MXAN_5324 Uncharacterized protein, Myxococcus xanthus

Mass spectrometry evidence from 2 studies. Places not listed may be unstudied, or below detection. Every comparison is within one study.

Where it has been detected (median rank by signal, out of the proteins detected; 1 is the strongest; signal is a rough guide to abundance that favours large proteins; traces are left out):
  cultured cells  no. 2200 of 4500 (2 studies, 2100 to 2300)

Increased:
  exponentially growing suspension cultures of Myxococcus xanthus DK1622 in CTT medium | ddiA deletion vs wild type | 1.5-fold (n=4)

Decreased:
  exponentially growing suspension cultures of Myxococcus xanthus DK1622 in CTT medium | mitomycin C (5 h) vs untreated | 1.9-fold (n=4)